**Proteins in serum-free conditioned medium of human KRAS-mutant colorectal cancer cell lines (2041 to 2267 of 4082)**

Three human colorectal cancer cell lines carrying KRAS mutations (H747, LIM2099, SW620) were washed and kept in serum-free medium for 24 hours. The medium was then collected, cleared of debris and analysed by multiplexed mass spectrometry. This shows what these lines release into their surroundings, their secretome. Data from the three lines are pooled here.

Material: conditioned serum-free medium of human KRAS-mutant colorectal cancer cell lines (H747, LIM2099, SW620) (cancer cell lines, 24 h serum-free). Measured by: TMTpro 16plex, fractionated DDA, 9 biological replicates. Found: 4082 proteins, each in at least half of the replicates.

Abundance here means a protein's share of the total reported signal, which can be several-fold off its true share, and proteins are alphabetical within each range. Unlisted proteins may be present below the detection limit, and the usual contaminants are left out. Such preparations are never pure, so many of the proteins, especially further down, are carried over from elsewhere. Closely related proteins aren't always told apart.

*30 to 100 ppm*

| symbol | protein |
| --- | --- |
| AAMDC | Mth938 domain-containing protein |
| ABCF2 | ATP-binding cassette sub-family F member 2 |
| ABHD14B | Putative protein-lysine deacylase ABHD14B |
| ACTC1 | Actin, alpha cardiac muscle 1 |
| ADAM15 | Disintegrin and metalloproteinase domain-containing protein 15 |
| ADD3 | Gamma-adducin |
| ADRM1 | Proteasomal ubiquitin receptor ADRM1 |
| AGR2 | Anterior gradient protein 2 homolog |
| AKAP9 | A-kinase anchor protein 9 |
| ALAD | Delta-aminolevulinic acid dehydratase |
| ANP32E | Acidic leucine-rich nuclear phosphoprotein 32 family member E |
| ARF4 | ADP-ribosylation factor 4 |
| ARFGAP1 | ADP-ribosylation factor GTPase-activating protein 1 |
| ARID1A | AT-rich interactive domain-containing protein 1A |
| ARIH1 | E3 ubiquitin-protein ligase ARIH1 |
| ARMT1 | Damage-control phosphatase ARMT1 |
| ARRB1 | Beta-arrestin-1 |
| ARRDC1 | Arrestin domain-containing protein 1 |
| ASDURF | ASNSD1 upstream open reading frame protein |
| ASH2L | Set1/Ash2 histone methyltransferase complex subunit ASH2 |
| ATF6B | Cyclic AMP-dependent transcription factor ATF-6 beta |
| ATP6V1C1 | V-type proton ATPase subunit C 1 |
| ATP6V1E1 | V-type proton ATPase subunit E 1 |
| ATP6V1G1 | V-type proton ATPase subunit G 1 |
| BCAS2 | Pre-mRNA-splicing factor SPF27 |
| BID | BH3-interacting domain death agonist |
| BMP4 | Bone morphogenetic protein 4 |
| C1orf52 | UPF0690 protein C1orf52 |
| CAMK2D | Calcium/calmodulin-dependent protein kinase type II subunit delta |
| CASK | Peripheral plasma membrane protein CASK |
| CBR3 | Carbonyl reductase [NADPH] 3 |
| CCDC12 | Coiled-coil domain-containing protein 12 |
| CCDC43 | Coiled-coil domain-containing protein 43 |
| CCS | Copper chaperone for superoxide dismutase |
| CD151 | CD151 antigen |
| CDK12 | Cyclin-dependent kinase 12 |
| CEBPZ | CCAAT/enhancer-binding protein zeta |
| CEMIP2 | Cell surface hyaluronidase CEMIP2 |
| CHAMP1 | Chromosome alignment-maintaining phosphoprotein 1 |
| CHMP2B | Charged multivesicular body protein 2b |
| CKB | Creatine kinase B-type |
| CLASP1 | CLIP-associating protein 1 |
| CMSS1 | Protein CMSS1 |
| COA4 | Cytochrome c oxidase assembly factor 4 homolog, mitochondrial |
| COPG2 | Coatomer subunit gamma-2 |
| CPNE3 | Copine-3 |
| CPSF2 | Cleavage and polyadenylation specificity factor subunit 2 |
| CREG1 | Protein CREG1 |
| CRELD2 | Protein disulfide isomerase CRELD2 |
| CSNK1A1 | Casein kinase I isoform alpha |
| CSNK2B | Casein kinase II subunit beta |
| CSRP2 | Cysteine and glycine-rich protein 2 |
| CTBS | Di-N-acetylchitobiase |
| CUL4A | Cullin-4A |
| CUL5 | Cullin-5 |
| CWF19L1 | CWF19-like protein 1 |
| CXADR | Coxsackievirus and adenovirus receptor |
| DCTD | Deoxycytidylate deaminase |
| DCTN4 | Dynactin subunit 4 |
| DCXR | L-xylulose reductase |
| DDX24 | ATP-dependent RNA helicase DDX24 |
| DDX39A | ATP-dependent RNA helicase DDX39A |
| DHX16 | Pre-mRNA-splicing factor ATP-dependent RNA helicase DHX16 |
| DIABLO | Diablo IAP-binding mitochondrial protein |
| DIP2B | Disco-interacting protein 2 homolog B |
| DLGAP5 | Disks large-associated protein 5 |
| DNAAF5 | Dynein axonemal assembly factor 5 |
| DNAJC13 | DnaJ homolog subfamily C member 13 |
| DNTTIP2 | Deoxynucleotidyltransferase terminal-interacting protein 2 |
| DYNLL2 | Dynein light chain 2, cytoplasmic |
| ECHDC1 | Ethylmalonyl-CoA decarboxylase |
| ECI1 | Enoyl-CoA delta isomerase 1, mitochondrial |
| EIPR1 | EARP and GARP complex-interacting protein 1 |
| ELAC2 | Zinc phosphodiesterase ELAC protein 2 |
| EMG1 | Ribosomal RNA small subunit methyltransferase NEP1 |
| ENSEMBL:ENSBTAP00000038329 | (Bos taurus) 9 kDa protein |
| ERVMER34-1 | Endogenous retroviral envelope protein HEMO |
| EXOSC10 | Exosome complex component 10 |
| FBLN2 | Fibulin-2 |
| FKBP15 | FK506-binding protein 15 |
| FN3KRP | Ketosamine-3-kinase |
| FNTA | Protein farnesyltransferase/geranylgeranyltransferase type-1 subunit alpha |
| GATAD2A | Transcriptional repressor p66-alpha |
| GCHFR | GTP cyclohydrolase 1 feedback regulatory protein |
| GCLM | Glutamate--cysteine ligase regulatory subunit |
| GCNT2 | N-acetyllactosaminide beta-1,6-N-acetylglucosaminyl-transferase |
| GCSH | Glycine cleavage system H protein, mitochondrial |
| GLRX5 | Glutaredoxin-related protein 5, mitochondrial |
| GNAI2 | Guanine nucleotide-binding protein G(i) subunit alpha-2 |
| GNE | Bifunctional UDP-N-acetylglucosamine 2-epimerase/N-acetylmannosamine kinase |
| GNG12 | Guanine nucleotide-binding protein G(I)/G(S)/G(O) subunit gamma-12 |
| GNPTG | N-acetylglucosamine-1-phosphotransferase subunit gamma |
| GOLGA4 | Golgin subfamily A member 4 |
| GOLIM4 | Golgi integral membrane protein 4 |
| GOLM2 | Protein GOLM2 |
| GRIPAP1 | GRIP1-associated protein 1 |
| GTF2F2 | General transcription factor IIF subunit 2 |
| H1-10 | Histone H1.10 |
| HBS1L | HBS1-like protein |
| HK2 | Hexokinase-2 |
| IFI16 | Gamma-interferon-inducible protein 16 |
| IFI30 | Gamma-interferon-inducible lysosomal thiol reductase |
| IL1RAP | Interleukin-1 receptor accessory protein |
| IL6ST | Interleukin-6 receptor subunit beta |
| ILKAP | Integrin-linked kinase-associated serine/threonine phosphatase 2C |
| IMPDH1 | Inosine-5'-monophosphate dehydrogenase 1 |
| IMUP | Immortalization up-regulated protein |
| INF2 | Inverted formin-2 |
| IVL | Involucrin |
| KGD4 | Alpha-ketoglutarate dehydrogenase component 4 |
| KPNA3 | Importin subunit alpha-4 |
| LMAN1 | Protein ERGIC-53 |
| LOXL1 | Lysyl oxidase homolog 1 |
| LRP8 | Low-density lipoprotein receptor-related protein 8 |
| LSM12 | Protein LSM12 |
| LSM4 | U6 snRNA-associated Sm-like protein LSm4 |
| LUC7L | Putative RNA-binding protein Luc7-like 1 |
| LYPLA2 | Acyl-protein thioesterase 2 |
| LZTFL1 | Leucine zipper transcription factor-like protein 1 |
| MAD2L1 | Mitotic spindle assembly checkpoint protein MAD2A |
| MAP1S | Microtubule-associated protein 1S |
| MAP2 | Microtubule-associated protein 2 |
| MAPKAPK3 | MAP kinase-activated protein kinase 3 |
| MAX | Protein max |
| MUC5B | Mucin-5B |
| NAGA | Alpha-N-acetylgalactosaminidase |
| NAPG | Gamma-soluble NSF attachment protein |
| NBN | Nibrin |
| NCSTN | Nicastrin |
| NDNF | Protein NDNF |
| NELFB | Negative elongation factor B |
| NF2 | Merlin |
| NHLRC2 | NHL repeat-containing protein 2 |
| NIPSNAP3A | Protein NipSnap homolog 3A |
| NLE1 | Notchless protein homolog 1 |
| NOP16 | Nucleolar protein 16 |
| NOTCH2 | Neurogenic locus notch homolog protein 2 |
| NUP214 | Nuclear pore complex protein Nup214 |
| NUP37 | Nucleoporin Nup37 |
| NUP98 | Nuclear pore complex protein Nup98-Nup96 |
| OGFOD1 | Prolyl 3-hydroxylase OGFOD1 |
| OGT | UDP-N-acetylglucosamine--peptide N-acetylglucosaminyltransferase 110 kDa subunit |
| OSTF1 | Osteoclast-stimulating factor 1 |
| OTUD6B | Deubiquitinase OTUD6B |
| PAFAH1B2 | Platelet-activating factor acetylhydrolase IB subunit alpha2 |
| PAIP1 | Polyadenylate-binding protein-interacting protein 1 |
| PAIP2 | Polyadenylate-binding protein-interacting protein 2 |
| PAPOLA | Poly(A) polymerase alpha |
| PAPSS2 | Bifunctional 3'-phosphoadenosine 5'-phosphosulfate synthase 2 |
| PCSK6 | Proprotein convertase subtilisin/kexin type 6 |
| PDCD11 | Protein RRP5 homolog |
| PDLIM4 | PDZ and LIM domain protein 4 |
| PINX1 | PIN2/TERF1-interacting telomerase inhibitor 1 |
| PLEKHA5 | Pleckstrin homology domain-containing family A member 5 |
| PML | Protein PML |
| POGLUT3 | Protein O-glucosyltransferase 3 |
| POLD1 | DNA polymerase delta catalytic subunit |
| POLR2G | DNA-directed RNA polymerase II subunit RPB7 |
| PPCS | Phosphopantothenate--cysteine ligase |
| PPHLN1 | Periphilin-1 |
| PPM1F | Protein phosphatase 1F |
| PPP4C | Serine/threonine-protein phosphatase 4 catalytic subunit |
| PRMT3 | Protein arginine N-methyltransferase 3 |
| PRPS2 | Ribose-phosphate pyrophosphokinase 2 |
| PRRC1 | Protein PRRC1 |
| PRSS22 | Brain-specific serine protease 4 |
| PTGR2 | Prostaglandin reductase 2 |
| PTK2 | Focal adhesion kinase 1 |
| PTPN1 | Tyrosine-protein phosphatase non-receptor type 1 |
| PTRHD1 | Putative peptidyl-tRNA hydrolase PTRHD1 |
| RAB18 | Ras-related protein Rab-18 |
| RAB5C | Ras-related protein Rab-5C |
| RABGAP1 | Rab GTPase-activating protein 1 |
| RABL6 | Rab-like protein 6 |
| RALA | Ras-related protein Ral-A |
| RB1 | Retinoblastoma-associated protein |
| RNF113A | E3 ubiquitin-protein ligase RNF113A |
| RRP1B | Ribosomal RNA processing protein 1 homolog B |
| RTF2 | Replication termination factor 2 |
| SAAL1 | Protein SAAL1 |
| SARG | Specifically androgen-regulated gene protein |
| SCAF4 | SR-related and CTD-associated factor 4 |
| SCAMP3 | Secretory carrier-associated membrane protein 3 |
| SCPEP1 | Retinoid-inducible serine carboxypeptidase |
| SEMA3B | Semaphorin-3B |
| SERPING1 | Plasma protease C1 inhibitor |
| SH3GLB1 | Endophilin-B1 |
| SIN3A | Paired amphipathic helix protein Sin3a |
| SIRPA | Tyrosine-protein phosphatase non-receptor type substrate 1 |
| SMARCE1 | SWI/SNF-related matrix-associated actin-dependent regulator of chromatin subfamily E member 1 |
| SNRPC | U1 small nuclear ribonucleoprotein C |
| SNX3 | Sorting nexin-3 |
| SORT1 | Sortilin |
| SPR | Sepiapterin reductase |
| SPTBN2 | Spectrin beta chain, non-erythrocytic 2 |
| SREK1 | Splicing regulatory glutamine/lysine-rich protein 1 |
| STOM | Stomatin |
| STRN | Striatin |
| TCN2 | Transcobalamin-2 |
| TERF2 | Telomeric repeat-binding factor 2 |
| TERF2IP | Telomeric repeat-binding factor 2-interacting protein 1 |
| THSD4 | Thrombospondin type-1 domain-containing protein 4 |
| TIAL1 | Nucleolysin TIAR |
| TIMM13 | Mitochondrial import inner membrane translocase subunit Tim13 |
| TIMM8A | Mitochondrial import inner membrane translocase subunit Tim8 A |
| TMED10 | Transmembrane emp24 domain-containing protein 10 |
| TMPO | Lamina-associated polypeptide 2, isoform alpha |
| TUBB2A | Tubulin beta-2A chain |
| TXNDC9 | Thioredoxin domain-containing protein 9 |
| TXNL4A | Thioredoxin-like protein 4A |
| UBE2A | Ubiquitin-conjugating enzyme E2 A |
| UBE2H | Ubiquitin-conjugating enzyme E2 H |
| UBE2R2 | Ubiquitin-conjugating enzyme E2 R2 |
| UBE2V1 | Ubiquitin-conjugating enzyme E2 variant 1 |
| UBE2V2 | Ubiquitin-conjugating enzyme E2 variant 2 |
| UBQLN4 | Ubiquilin-4 |
| USP24 | Ubiquitin carboxyl-terminal hydrolase 24 |
| UTP25 | U3 small nucleolar RNA-associated protein 25 homolog |
| VPS4B | Vacuolar protein sorting-associated protein 4B |
| VTA1 | Vacuolar protein sorting-associated protein VTA1 homolog |
| WDR26 | WD repeat-containing protein 26 |
| WDR77 | Methylosome protein WDR77 |
| XYLT2 | Xylosyltransferase 2 |
| YME1L1 | ATP-dependent zinc metalloprotease YME1L1 |
| ZDHHC5 | Palmitoyltransferase ZDHHC5 |
| ZMAT2 | Zinc finger matrin-type protein 2 |
| ZNRD2 | Protein ZNRD2 |